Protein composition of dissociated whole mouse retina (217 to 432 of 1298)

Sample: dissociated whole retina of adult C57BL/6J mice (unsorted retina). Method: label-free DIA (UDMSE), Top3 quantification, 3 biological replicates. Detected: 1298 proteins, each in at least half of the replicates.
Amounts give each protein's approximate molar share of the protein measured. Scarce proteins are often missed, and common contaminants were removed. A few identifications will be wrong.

gene_name,abundance (%),found_in
Eef1a2,0.12,3/3
Rtn3,0.12,3/3
Immt,0.12,3/3
Prdx6,0.12,3/3
Ywhab,0.12,3/3
Cadps,0.12,3/3
Snrpd2,0.12,3/3
Mxra7,0.12,3/3
Ldhb,0.12,3/3
Cdipt,0.12,3/3
St13,0.12,3/3
Cul5,0.12,3/3
Mpdu1,0.12,3/3
Prdx2,0.12,3/3
Glo1,0.12,3/3
Mtatp8,0.11,3/3
Inca1,0.11,2/3
Cadm1,0.11,3/3
Sf3b2,0.11,3/3
mt-Nd3,0.11,3/3
Sfpq,0.11,3/3
Mtco2,0.11,3/3
Hmga1,0.11,3/3
Stip1,0.11,3/3
Gng13,0.11,3/3
mt-Co3,0.11,2/3
Camk2d,0.11,3/3
Rer1,0.11,3/3
Cisd2,0.11,3/3
Khdrbs1,0.11,3/3
Rab1b,0.11,3/3
Krt19,0.11,2/3
C2cd2l,0.11,3/3
Hspa9,0.11,3/3
Sf3a3,0.11,3/3
Ppp2cb,0.11,3/3
Nono,0.11,3/3
Hspa1a,0.11,3/3
Pcbp1,0.11,3/3
Eif2s2,0.11,3/3
Prxl2a,0.11,3/3
Snap25,0.11,3/3
Arglu1,0.11,3/3
Prkcb,0.11,3/3
Gls,0.11,3/3
Acsl6,0.1,3/3
Scgn,0.1,3/3
Top2b,0.1,3/3
Rplp0,0.1,3/3
Pgrmc1,0.1,3/3
Vdac3,0.1,3/3
Gpx4,0.1,3/3
Purb,0.1,3/3
Rab14,0.1,3/3
H1-2,0.1,3/3
Ptms,0.1,3/3
Lyar,0.1,3/3
Cox6b1,0.1,3/3
Rpl12,0.1,3/3
Eef2,0.1,3/3
Slc6a11,0.099,3/3
Syncrip,0.099,3/3
Epb41,0.097,3/3
Sfxn5,0.097,3/3
Acly,0.097,3/3
Cand1,0.097,3/3
Elavl1,0.096,3/3
Abat,0.096,3/3
Fkbp4,0.096,3/3
Cyc1,0.095,3/3
Sdhc,0.095,3/3
Gstm5,0.094,3/3
Dlat,0.094,3/3
Ndufb3,0.094,3/3
Ndufa6,0.094,3/3
Dnajc8,0.094,3/3
Cyb5b,0.093,3/3
Rab10,0.093,3/3
Hnrnpm,0.093,3/3
Atp6v0c,0.093,3/3
Alb,0.093,3/3
Ndufb8,0.093,3/3
H2ac21,0.092,2/3
Cse1l,0.092,3/3
Rps20,0.092,3/3
Atp5f1e,0.092,3/3
Anxa2,0.092,3/3
Sv2a,0.091,3/3
Atp1b3,0.091,3/3
Snrpe,0.091,3/3
Rps3,0.091,3/3
Rpl5,0.09,3/3
Rps3a,0.09,3/3
Tmx1,0.09,3/3
Pura,0.09,3/3
Eftud2,0.089,3/3
Aqp1,0.089,3/3
Lsm4,0.089,3/3
Ap1b1,0.088,3/3
Slc24a1,0.088,3/3
Pgm1,0.088,3/3
Sod2,0.087,3/3
Lta4h,0.087,3/3
Snrpb,0.087,3/3
Hnrnph1,0.086,3/3
Cct6a,0.086,3/3
Snrnp200,0.086,3/3
Atp1a1,0.085,3/3
Pgd,0.085,3/3
Atp6v1g1,0.085,3/3
Atp5pd,0.085,3/3
Sdhb,0.085,3/3
Phb2,0.084,3/3
Safb,0.084,3/3
Slc6a6,0.084,3/3
Ndufa13,0.084,3/3
Synj1,0.084,3/3
Magoh,0.083,3/3
Slc38a3,0.083,3/3
Cct7,0.083,3/3
Selenot,0.083,2/3
Ube2d3,0.083,3/3
Guk1,0.082,3/3
Rpl19,0.082,3/3
Opa1,0.082,3/3
Mgarp,0.082,3/3
Macroh2a2,0.082,3/3
Rpl7,0.081,3/3
Alyref,0.081,3/3
Arl6ip5,0.081,3/3
Mtnd1,0.081,3/3
Srrm1,0.08,3/3
Htatsf1,0.08,3/3
Ap2a2,0.08,3/3
Rps15a,0.08,3/3
Rtn1,0.08,3/3
Trim28,0.079,3/3
Sf3b1,0.079,3/3
Ap2s1,0.079,3/3
Ncam1,0.079,2/3
Idh3g,0.079,3/3
Ncs1,0.079,2/3
Mpc1,0.078,3/3
Atp6v1a,0.078,3/3
Rpl31,0.078,2/3
Actbl2,0.078,2/3
Sf3b3,0.078,3/3
Dnm1,0.077,3/3
Capzb,0.077,3/3
Mt-Cyb,0.077,2/3
Snrpd1,0.077,3/3
Tm9sf2,0.076,3/3
Pde6d,0.076,3/3
Cct3,0.076,3/3
Fam169a,0.076,3/3
Arl3,0.076,3/3
Ndufs2,0.076,3/3
Atp1b1,0.075,3/3
Map1b,0.075,3/3
Tomm70,0.075,3/3
Dld,0.075,3/3
G6pdx,0.075,2/3
Pdia3,0.075,3/3
Ndufb10,0.075,3/3
Abca4,0.074,3/3
Cdc37,0.073,3/3
Reep5,0.073,3/3
Nceh1,0.073,3/3
Smarcc2,0.073,3/3
Dbi,0.073,3/3
Ndufa9,0.073,3/3
Khsrp,0.073,3/3
Ncbp1,0.072,3/3
Sec61b,0.072,3/3
Rpn2,0.072,3/3
Tmed10,0.072,3/3
Atp6v0d1,0.072,3/3
Psma7,0.072,3/3
Srp54,0.072,3/3
Pfkp,0.072,3/3
Esrrb,0.072,3/3
Gna13,0.071,3/3
Tomm22,0.071,3/3
Unc119,0.071,3/3
Myh10,0.071,3/3
Cplx4,0.071,3/3
Gdi2,0.071,3/3
Ndufv1,0.071,3/3
Arf5,0.07,2/3
Vdac2,0.07,3/3
Actn4,0.07,3/3
Agpat4,0.07,2/3
Tmem35a,0.069,3/3
Nme1,0.069,2/3
Hnrnpul2,0.069,3/3
Ndufb5,0.069,3/3
Rab1a,0.069,3/3
Pde6b,0.068,3/3
Kif3c,0.068,2/3
Mybbp1a,0.068,3/3
H1-3,0.068,3/3
Ndufb11,0.068,3/3
Prph,0.067,3/3
Tecr,0.066,3/3
Synpr,0.066,3/3
Myh9,0.066,3/3
Nipsnap2,0.066,3/3
Ndufc2,0.066,3/3
Cct2,0.066,3/3
Dpysl4,0.066,3/3
Psmd3,0.066,3/3
Sec61a1,0.066,3/3
Rab11b,0.065,3/3
Tmed2,0.065,2/3
Ndufb4,0.065,3/3
Kdelr1,0.065,3/3